Sus scrofa Histone H2A (H2AC20)

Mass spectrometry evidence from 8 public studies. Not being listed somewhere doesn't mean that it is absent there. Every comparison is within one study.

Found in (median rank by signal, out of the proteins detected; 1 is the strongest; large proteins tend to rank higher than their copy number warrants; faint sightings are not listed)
airway leukocytes [#7 of 2400 (1 study)]
glomerulus [#6 of 1400 (1 study)]
longissimus dorsi muscle [#23 of 5100 (1 study)]
breast [#41 of 2200 (1 study)]
lung lower lobe [#72 of 3200 (1 study)]
heart left ventricle [#88 of 2400 (2 studies, 22 to 150)]
lung upper lobe [#100 of 2900 (1 study)]
skeletal muscle [#160 of 780 (1 study)]

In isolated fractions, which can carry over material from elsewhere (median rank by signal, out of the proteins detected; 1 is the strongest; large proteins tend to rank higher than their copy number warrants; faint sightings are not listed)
breast, decellularized extracellular matrix [#180 of 1300 (1 study)]

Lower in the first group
longissimus dorsi muscle of large-body Lijiang pigs | 6 months vs 0 months old, large-body Lijiang pigs | 2.7× (n=3)
longissimus dorsi muscle of small-body Lijiang pigs | 6 months vs 0 months old, small-body Lijiang pigs | 2.2× (n=3)